# PSAT1 – Phosphoserine aminotransferase, Bos taurus [A0A3S5ZPF7]

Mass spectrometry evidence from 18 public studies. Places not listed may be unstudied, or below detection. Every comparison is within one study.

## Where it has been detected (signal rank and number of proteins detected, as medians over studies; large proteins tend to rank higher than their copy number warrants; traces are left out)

- kidney [no. 220 of 5200 (1 study)]
- submandibular gland [no. 340 of 3100 (1 study)]
- MDBK cells [no. 480 of 3100 (1 study)]
- testis [no. 600 of 4400 (1 study)]
- MDBK cells (Bos taurus with Caprine alphaherpesvirus 1) [no. 560 of 3100 (1 study)]
- vitreous humor [no. 340 of 1200 (1 study)]
- cerebral cortex [no. 390 of 1200 (1 study)]
- myoblasts [no. 840 of 4800 (1 study)]
- arcuate nucleus [no. 960 of 4300 (1 study)]
- endometrial epithelial cells [no. 670 of 1700 (1 study)]
- corpus luteum [no. 790 of 1700 (1 study)]
- milk somatic cells [no. 850 of 1500 (1 study)]
- blastocyst [no. 1100 of 2300 (1 study)]
- rumen epithelium [no. 1300 of 3000 (1 study)]
- granulosa cells [no. 1700 of 4100 (1 study)]
- anterior pituitary [no. 1700 of 3800 (1 study)]

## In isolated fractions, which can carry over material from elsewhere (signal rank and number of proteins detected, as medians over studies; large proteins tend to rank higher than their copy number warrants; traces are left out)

- uterine fluid, extracellular vesicles [no. 200 of 1600 (2 studies, 160 to 240)]
- vitreous humor, extracellular vesicles [no. 250 of 970 (1 study)]

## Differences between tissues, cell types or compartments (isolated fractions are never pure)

- outer cortex region 1 vs outer cortex region 2, in insoluble fraction of lens cortex fiber cells from bovine lenses: 7.5-fold higher (n=4)
- outer cortex region 1 vs outer cortex region 2, in soluble fraction of lens cortex fiber cells from bovine lenses: 3.7-fold higher (n=4)